Sus scrofa METTL9 Methyltransferase like 9 [I3LID3]

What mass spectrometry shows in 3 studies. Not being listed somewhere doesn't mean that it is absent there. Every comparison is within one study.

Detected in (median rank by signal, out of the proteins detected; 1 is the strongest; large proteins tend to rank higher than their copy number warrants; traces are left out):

pituitary gland | rank 2800 of 6400 (1 study)
anterior pituitary cells | rank 3000 of 6400 (1 study)
lung | rank 4200 of 6100 (1 study)